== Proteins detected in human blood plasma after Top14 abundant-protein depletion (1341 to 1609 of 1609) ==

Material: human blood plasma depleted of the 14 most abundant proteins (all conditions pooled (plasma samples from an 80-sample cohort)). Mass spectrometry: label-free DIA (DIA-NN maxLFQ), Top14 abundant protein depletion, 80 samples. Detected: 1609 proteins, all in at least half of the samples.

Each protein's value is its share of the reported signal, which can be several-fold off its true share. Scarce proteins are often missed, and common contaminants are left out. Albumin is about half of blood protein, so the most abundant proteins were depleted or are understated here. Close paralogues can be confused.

FYN-binding protein 1 (FYB1): 2.2 ppm; Gastric inhibitory polypeptide (GIP): 2.2 ppm; GRB2-related adapter protein 2 (GRAP2): 2.2 ppm; Myosin light chain kinase, smooth muscle (MYLK): 2.2 ppm; Extended synaptotagmin-1 (ESYT1): 2.2 ppm; Annexin A1 (ANXA1): 2.1 ppm; Large ribosomal subunit protein P2 (RPLP2): 2.1 ppm; Programmed cell death protein 10 (PDCD10): 2.1 ppm; Protein CDV3 homolog (CDV3): 2.1 ppm; Ornithine transcarbamylase, mitochondrial (OTC): 2.1 ppm; Syntenin-1 (SDCBP): 2.1 ppm; Hippocalcin-like protein 1 (HPCAL1): 2.1 ppm; Neutrophil collagenase (MMP8): 2.1 ppm; Prostasin (PRSS8): 2.1 ppm; Adenylate kinase 2, mitochondrial (AK2): 2.1 ppm; Caspase-3 (CASP3): 2.1 ppm; UDP-glucose:glycoprotein glucosyltransferase 1 (UGGT1): 2.1 ppm; Cytosol aminopeptidase (LAP3): 2.1 ppm; Dihydrolipoyl dehydrogenase, mitochondrial (DLD): 2.1 ppm; Vitelline membrane outer layer protein 1 homolog (VMO1): 2.1 ppm; Hsp90 co-chaperone Cdc37 (CDC37): 2.1 ppm; Tyrosine-protein phosphatase non-receptor type 6 (PTPN6): 2 ppm; Protein sidekick-2 (SDK2): 2 ppm; Deoxyribonuclease-2-alpha (DNASE2): 2 ppm; Drebrin (DBN1): 2 ppm; Echinoderm microtubule-associated protein-like 2 (EML2): 2 ppm; GDNF family receptor alpha-1 (GFRA1): 2 ppm.
Bifunctional heparan sulfate N-deacetylase/N-sulfotransferase 1 (NDST1): 2 ppm; Endoplasmic reticulum resident protein 29 (ERP29): 2 ppm; Ectonucleotide pyrophosphatase/phosphodiesterase family member 7 (ENPP7): 2 ppm; Deoxyribonuclease-1 (DNASE1): 2 ppm; Putative peptidyl-tRNA hydrolase PTRHD1 (PTRHD1): 2 ppm; N-acetylgalactosamine-6-sulfatase (GALNS): 2 ppm; Heme-binding protein 2 (HEBP2): 2 ppm; CCN family member 3 (CCN3): 2 ppm; Ubiquitin thioesterase OTUB1 (OTUB1): 2 ppm; Collagen triple helix repeat-containing protein 1 (CTHRC1): 1.9 ppm; Armadillo-like helical domain-containing protein 4 (ARMH4): 1.9 ppm; Lymphocyte cytosolic protein 2 (LCP2): 1.9 ppm; Antileukoproteinase (SLPI): 1.9 ppm; Tyrosine-protein kinase Lyn (LYN): 1.9 ppm; Src kinase-associated phosphoprotein 2 (SKAP2): 1.9 ppm; Arylsulfatase G (ARSG): 1.9 ppm; CD82 antigen (CD82): 1.9 ppm; 55 kDa erythrocyte membrane protein (MPP1): 1.9 ppm; Insulin-like growth factor 1 (IGF1): 1.9 ppm; Abl interactor 1 (ABI1): 1.8 ppm; Glutamate dehydrogenase 1, mitochondrial (GLUD1): 1.8 ppm; Serine/threonine-protein phosphatase 2A 65 kDa regulatory subunit A alpha isoform (PPP2R1A): 1.8 ppm; Endothelial lipase (LIPG): 1.8 ppm; Glycoprotein integral membrane protein 1 (GINM1): 1.8 ppm; Guanine deaminase (GDA): 1.8 ppm; Amyloid beta precursor like protein 2 (APLP2): 1.8 ppm; Neuronal pentraxin-2 (NPTX2): 1.8 ppm.
Maltase-glucoamylase (MGAM): 1.8 ppm; Carbonyl reductase [NADPH] 1 (CBR1): 1.8 ppm; Scavenger receptor class A member 5 (SCARA5): 1.8 ppm; Low-density lipoprotein receptor-related protein 11 (LRP11): 1.8 ppm; ADP/ATP translocase 2 (SLC25A5): 1.8 ppm; Latexin (LXN): 1.8 ppm; Secretoglobin family 3A member 2 (SCGB3A2): 1.8 ppm; Aflatoxin B1 aldehyde reductase member 2 (AKR7A2): 1.8 ppm; Sodium/potassium-transporting ATPase subunit beta-1 (ATP1B1): 1.8 ppm; WD repeat-containing protein 44 (WDR44): 1.8 ppm; AP-1 complex subunit beta-1 (AP1B1): 1.7 ppm; Mitogen-activated protein kinase 1 (MAPK1): 1.7 ppm; 26S proteasome non-ATPase regulatory subunit 9 (PSMD9): 1.7 ppm; Cell adhesion molecule 4 (CADM4): 1.7 ppm; Phosphoserine aminotransferase (PSAT1): 1.7 ppm; Elongin-C (ELOC): 1.7 ppm; Calcium-activated chloride channel regulator 1 (CLCA1): 1.7 ppm; Biliverdin reductase A (BLVRA): 1.7 ppm; Resistin (RETN): 1.7 ppm; Ubiquitin-like modifier-activating enzyme 7 (UBA7): 1.7 ppm; Perilipin-3 (PLIN3): 1.7 ppm; Polypeptide N-acetylgalactosaminyltransferase 10 (GALNT10): 1.6 ppm; Voltage-dependent calcium channel subunit alpha-2/delta-2 (CACNA2D2): 1.6 ppm; Haloacid dehalogenase-like hydrolase domain-containing protein 2 (HDHD2): 1.6 ppm; Emerin (EMD): 1.6 ppm; Serine-threonine kinase receptor-associated protein (STRAP): 1.6 ppm; Salivary acidic proline-rich phosphoprotein 1/2 (PRH1): 1.6 ppm.
Serine protease 23 (PRSS23): 1.6 ppm; Ras GTPase-activating-like protein IQGAP2 (IQGAP2): 1.6 ppm; Interferon-induced transmembrane protein 3 (IFITM3): 1.6 ppm; Serine/threonine-protein phosphatase 2A catalytic subunit alpha isoform (PPP2CA): 1.6 ppm; Probable serine carboxypeptidase CPVL (CPVL): 1.6 ppm; Glycine--tRNA ligase (GARS1): 1.6 ppm; DNA damage-binding protein 1 (DDB1): 1.6 ppm; A disintegrin and metalloproteinase with thrombospondin motifs 8 (ADAMTS8): 1.6 ppm; Nucleobindin-2 (NUCB2): 1.6 ppm; Polycystin-1 (PKD1): 1.6 ppm; Involucrin (IVL): 1.6 ppm; S-methyl-5'-thioadenosine phosphorylase (MTAP): 1.6 ppm; Leukocyte surface antigen CD53 (CD53): 1.6 ppm; Procollagen-lysine,2-oxoglutarate 5-dioxygenase 1 (PLOD1): 1.5 ppm; AMP deaminase 2 (AMPD2): 1.5 ppm; Thrombospondin-3 (THBS3): 1.5 ppm; Non-selective voltage-gated ion channel VDAC3 (VDAC3): 1.5 ppm; Lamin-B1 (LMNB1): 1.5 ppm; Stromal interaction molecule 1 (STIM1): 1.5 ppm; Platelet-derived growth factor subunit A (PDGFA): 1.5 ppm; Reticulocalbin-1 (RCN1): 1.5 ppm; Disintegrin and metalloproteinase domain-containing protein 15 (ADAM15): 1.5 ppm; Obg-like ATPase 1 (OLA1): 1.5 ppm; Inhibin beta E chain (INHBE): 1.5 ppm; Radixin (RDX): 1.5 ppm; Beta-galactosidase (GLB1): 1.5 ppm; Mitochondrial peptide methionine sulfoxide reductase (MSRA): 1.5 ppm.
Pseudokinase FAM20A (FAM20A): 1.5 ppm; Elongin-B (ELOB): 1.5 ppm; cAMP-dependent protein kinase catalytic subunit alpha (PRKACA): 1.5 ppm; Eukaryotic peptide chain release factor GTP-binding subunit ERF3A (GSPT1): 1.5 ppm; Asporin (ASPN): 1.5 ppm; Immunoglobulin heavy variable 3-9 (IGHV3-9/IGHV3-43D): 1.5 ppm; Alpha-soluble NSF attachment protein (NAPA): 1.5 ppm; Protocadherin gamma-C3 (PCDHGC3): 1.5 ppm; Semaphorin-3A (SEMA3A): 1.4 ppm; Pentraxin-related protein PTX3 (PTX3): 1.4 ppm; Nucleosome assembly protein 1-like 4 (NAP1L4): 1.4 ppm; Protein phosphatase 1 regulatory subunit 7 (PPP1R7): 1.4 ppm; Spectrin alpha chain, non-erythrocytic 1 (SPTAN1): 1.4 ppm; Immunoglobulin lambda variable 7-43 (IGLV7-43): 1.4 ppm; Nicastrin (NCSTN): 1.4 ppm; HLA class II histocompatibility antigen, DP alpha 1 chain (HLA-DPA1): 1.4 ppm; Protein GOLM2 (GOLM2): 1.4 ppm; Peptidyl-prolyl cis-trans isomerase NIMA-interacting 1 (PIN1): 1.4 ppm; Matrix extracellular phosphoglycoprotein (MEPE): 1.4 ppm; N-acetyl-D-glucosamine kinase (NAGK): 1.4 ppm; 3-mercaptopyruvate sulfurtransferase (MPST): 1.4 ppm; Platelet factor 4 variant (PF4V1): 1.4 ppm; Vascular endothelial growth factor C (VEGFC): 1.4 ppm; Inositol hexakisphosphate and diphosphoinositol-pentakisphosphate kinase 2 (PPIP5K2): 1.4 ppm; Lysyl oxidase homolog 3 (LOXL3): 1.4 ppm; Cytochrome b5 (CYB5A): 1.3 ppm; Interferon alpha/beta receptor 1 (IFNAR1): 1.3 ppm.
SLIT and NTRK-like protein 3 (SLITRK3): 1.3 ppm; Immunoglobulin lambda variable 5-45 (IGLV5-45): 1.3 ppm; Glutaredoxin-3 (GLRX3): 1.3 ppm; Tyrosine-protein kinase CSK (CSK): 1.3 ppm; Glycerol-3-phosphate phosphatase (PGP): 1.3 ppm; Sarcoplasmic/endoplasmic reticulum calcium ATPase 3 (ATP2A3): 1.3 ppm; Mannosyl-oligosaccharide 1,2-alpha-mannosidase IB (MAN1A2): 1.3 ppm; Staphylococcal nuclease domain-containing protein 1 (SND1): 1.3 ppm; cAMP-dependent protein kinase type I-alpha regulatory subunit (PRKAR1A): 1.3 ppm; Serine/threonine-protein kinase 24 (STK24): 1.3 ppm; Proprotein convertase subtilisin/kexin type 6 (PCSK6): 1.3 ppm; WW domain-binding protein 2 (WBP2): 1.3 ppm; Myelin regulatory factor (MYRF): 1.3 ppm; Threonine--tRNA ligase 1, cytoplasmic (TARS1): 1.3 ppm; Neutrophil defensin 1 (DEFA1/DEFA3): 1.3 ppm; Immunoglobulin kappa variable 2-40 (IGKV2-40/IGKV2D-40): 1.3 ppm; Astrocytic phosphoprotein PEA-15 (PEA15): 1.3 ppm; Calcium/calmodulin-dependent protein kinase type 1 (CAMK1): 1.2 ppm; Leukocyte immunoglobulin-like receptor subfamily B member 1 (LILRB1): 1.2 ppm; Tubulin-folding cofactor B (TBCB): 1.2 ppm; Sphingomyelin phosphodiesterase (SMPD1): 1.2 ppm; IgG receptor FcRn large subunit p51 (FCGRT): 1.2 ppm; Calcium-activated chloride channel regulator 4 (CLCA4): 1.2 ppm; Phosphopentomutase (PGM2): 1.2 ppm; Sorting nexin-12 (SNX12): 1.2 ppm; IST1 homolog (IST1): 1.2 ppm; 5'-3' exonuclease PLD3 (PLD3): 1.2 ppm.
T-cell surface glycoprotein CD1c (CD1C): 1.2 ppm; Small COPII coat GTPase SAR1A (SAR1A): 1.2 ppm; Syntaxin-11 (STX11): 1.2 ppm; CKLF-like MARVEL transmembrane domain-containing protein 5 (CMTM5): 1.1 ppm; Small ribosomal subunit protein eS4, Y isoform 1 (RPS4Y1/RPS4X): 1.1 ppm; Histidine--tRNA ligase, cytoplasmic (HARS1): 1.1 ppm; CD151 antigen (CD151): 1.1 ppm; Regenerating islet-derived protein 3-alpha (REG3A): 1.1 ppm; Heterogeneous nuclear ribonucleoprotein A1 (HNRNPA1): 1.1 ppm; Syntaxin-binding protein 2 (STXBP2): 1.1 ppm; Ubiquitin carboxyl-terminal hydrolase 15 (USP15): 1.1 ppm; Ras-related protein Rab-2A (RAB2A): 1.1 ppm; Golgi integral membrane protein 4 (GOLIM4): 1.1 ppm; Carbonic anhydrase 13 (CA13): 1.1 ppm; Cullin-associated NEDD8-dissociated protein 1 (CAND1): 1.1 ppm; EH domain-containing protein 1 (EHD1): 1.1 ppm; Reticulon-4 receptor (RTN4R): 1.1 ppm; Neuronal pentraxin receptor (NPTXR): 1.1 ppm; Complement C1q and tumor necrosis factor-related protein 9B (C1QTNF9B/C1QTNF9): 1 ppm; Acetylcholinesterase (ACHE): 1 ppm; Inositol monophosphatase 1 (IMPA1): 1 ppm; Septin-5 (SEPTIN5): 1 ppm; Inactive C-alpha-formylglycine-generating enzyme 2 (SUMF2): 0.99 ppm; Inverted formin-2 (INF2): 0.98 ppm; Macrophage-capping protein (CAPG): 0.97 ppm; Peptidyl-prolyl cis-trans isomerase F, mitochondrial (PPIF): 0.97 ppm; cGMP-specific 3',5'-cyclic phosphodiesterase (PDE5A): 0.97 ppm.
Ras GTPase-activating protein 3 (RASA3): 0.97 ppm; Thrombospondin type-1 domain-containing protein 7A (THSD7A): 0.96 ppm; Protein kinase C and casein kinase substrate in neurons protein 2 (PACSIN2): 0.95 ppm; T-complex protein 1 subunit theta (CCT8): 0.95 ppm; Meprin A subunit alpha (MEP1A): 0.94 ppm; Protein phosphatase 1 regulatory subunit 12A (PPP1R12A): 0.94 ppm; GMP reductase 1 (GMPR): 0.92 ppm; Immunoglobulin kappa variable 1-16 (IGKV1-16): 0.92 ppm; Megakaryocyte and platelet inhibitory receptor G6b (MPIG6B): 0.92 ppm; Prolargin (PRELP): 0.91 ppm; Protein phosphatase 1A (PPM1A): 0.91 ppm; Divergent protein kinase domain 2B (DIPK2B): 0.91 ppm; Tight junction protein 2 (TJP2): 0.91 ppm; Heterogeneous nuclear ribonucleoprotein K (HNRNPK): 0.9 ppm; Leucine-rich repeat neuronal protein 4 (LRRN4): 0.9 ppm; Vacuolar protein sorting-associated protein 29 (VPS29): 0.88 ppm; BH3-interacting domain death agonist (BID): 0.88 ppm; Tumor protein D54 (TPD52L2): 0.88 ppm; Proteolipid protein 2 (PLP2): 0.87 ppm; Inactive serine protease PAMR1 (PAMR1): 0.87 ppm; Immunoglobulin lambda variable 9-49 (IGLV9-49): 0.87 ppm; Calcium-regulated heat-stable protein 1 (CARHSP1): 0.87 ppm; Monoglyceride lipase (MGLL): 0.85 ppm; Cocaine esterase (CES2): 0.85 ppm; Protein unc-13 homolog D (UNC13D): 0.84 ppm; Hepatoma-derived growth factor (HDGF): 0.84 ppm; T-complex protein 1 subunit delta (CCT4): 0.83 ppm.
Suppressor of tumorigenicity 14 protein (ST14): 0.83 ppm; All-trans-retinol dehydrogenase [NAD(+)] ADH4 (ADH4): 0.81 ppm; Lysosomal alpha-mannosidase (MAN2B1): 0.81 ppm; Translin (TSN): 0.8 ppm; Secernin-1 (SCRN1): 0.79 ppm; Enolase-phosphatase E1 (ENOPH1): 0.79 ppm; Immunoglobulin heavy variable 3-13 (IGHV3-13): 0.78 ppm; Lactadherin (MFGE8): 0.77 ppm; Dynamin-1-like protein (DNM1L): 0.76 ppm; Importin subunit beta-1 (KPNB1): 0.75 ppm; Annexin A11 (ANXA11): 0.74 ppm; Septin-11 (SEPTIN11): 0.74 ppm; 5-phosphohydroxy-L-lysine phospho-lyase (PHYKPL): 0.74 ppm; Neurocan core protein (NCAN): 0.73 ppm; Ras-related protein Rap-2b (RAP2B): 0.73 ppm; Elafin (PI3): 0.72 ppm; Guanine nucleotide-binding protein G(I)/G(S)/G(O) subunit gamma-11 (GNG11): 0.72 ppm; Protein TMED8 (TMED8): 0.71 ppm; Annexin A7 (ANXA7): 0.7 ppm; Glutamate--cysteine ligase regulatory subunit (GCLM): 0.69 ppm; Serpin A12 (SERPINA12): 0.69 ppm; Linker for activation of T-cells family member 1 (LAT): 0.67 ppm; Protein LZIC (LZIC): 0.65 ppm; Protein diaphanous homolog 1 (DIAPH1): 0.65 ppm; Mannosyl-oligosaccharide glucosidase (MOGS): 0.64 ppm; UDP-GalNAc:beta-1,3-N-acetylgalactosaminyltransferase 1 (B3GALNT1): 0.64 ppm; Phospholipid hydroperoxide glutathione peroxidase GPX4 (GPX4): 0.62 ppm.
Syndecan-4 (SDC4): 0.62 ppm; HLA class I histocompatibility antigen, alpha chain E (HLA-E): 0.62 ppm; Monocarboxylate transporter 4 (SLC16A3): 0.61 ppm; Endogenous retroviral envelope protein HEMO (ERVMER34-1): 0.6 ppm; Peroxiredoxin-like 2A (PRXL2A): 0.59 ppm; Methionine adenosyltransferase 2 subunit beta (MAT2B): 0.59 ppm; Toll-interacting protein (TOLLIP): 0.58 ppm; Polyadenylate-binding protein 1 (PABPC1): 0.58 ppm; Immunoglobulin mu Fc receptor (FCMR): 0.58 ppm; 2-iminobutanoate/2-iminopropanoate deaminase (RIDA): 0.57 ppm; Elongation factor 1-delta (EEF1D): 0.55 ppm; Protein XRP2 (RP2): 0.54 ppm; Gamma-aminobutyric acid receptor-associated protein-like 2 (GABARAPL2): 0.53 ppm; SUMO-conjugating enzyme UBC9 (UBE2I): 0.52 ppm; Nucleoprotein TPR (TPR): 0.5 ppm; Podocan (PODN): 0.49 ppm; CYFIP-related Rac1 interactor B (CYRIB): 0.49 ppm; Ras-related protein R-Ras (RRAS): 0.48 ppm; Serine--tRNA ligase, cytoplasmic (SARS1): 0.45 ppm; GMP synthase [glutamine-hydrolyzing] (GMPS): 0.45 ppm; Collagen alpha-1(XXVIII) chain (COL28A1): 0.44 ppm; Furin (FURIN): 0.39 ppm; Tyrosine-protein kinase SYK (SYK): 0.37 ppm; Dual adapter for phosphotyrosine and 3-phosphotyrosine and 3-phosphoinositide (DAPP1): 0.36 ppm; Stathmin (STMN1): 0.35 ppm; Proteasome activator complex subunit 2 (PSME2): 0.35 ppm.